## Resistance training and the proteome of type II fibers in men's skeletal muscle

Pooled fast-twitch type II fibers were isolated from skeletal muscle biopsies of healthy men before and after 8 weeks of resistance training. The same men were sampled at both time points. Type II fibers are the fibers that enlarge most with this kind of training.

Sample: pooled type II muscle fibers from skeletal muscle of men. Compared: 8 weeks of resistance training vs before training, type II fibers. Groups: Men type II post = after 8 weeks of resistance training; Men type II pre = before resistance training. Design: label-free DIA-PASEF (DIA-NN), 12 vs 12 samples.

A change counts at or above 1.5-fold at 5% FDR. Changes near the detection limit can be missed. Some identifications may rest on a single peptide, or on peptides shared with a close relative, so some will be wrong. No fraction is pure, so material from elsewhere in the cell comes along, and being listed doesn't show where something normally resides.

Of 2920 proteins tested, 8 were higher and 3 lower in “Men type II post” than in “Men type II pre”.

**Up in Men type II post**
  THY1 — 2.5-fold, 10/10 agree, q=0.0008
  S100A6 — 2.4-fold, 12/12 agree, q=0.0002
  S100A13 — 2.4-fold, 12/12 agree, q=3e-08
  S100A4 — 1.9-fold, 12/12 agree, q=0.002
  HSPB6 — 1.7-fold, 12/12 agree, q=0.0005
  ALDH1B1 — 1.6-fold, 12/12 agree, q=0.004
  SERPINH1 — 1.5-fold, 12/12 agree, q=0.004
  UCHL1 — 1.5-fold, 11/12 agree, q=0.01

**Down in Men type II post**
  XIRP1 — 1.7-fold, 10/12 agree, q=0.02
  ART3 — 1.7-fold, 11/12 agree, q=0.002
  MYLK2 — 1.5-fold, 12/12 agree, q=0.0002

Several S100 calcium-binding proteins (S100A4, S100A6, S100A13) rise together with THY1, SERPINH1, HSPB6 and UCHL1, while XIRP1 and the muscle myosin light chain kinase MYLK2 fall. THY1, S100A4 and the collagen chaperone SERPINH1 are typical of fibroblasts, so connective tissue that stays attached to dissected fibers may contribute to part of this increase.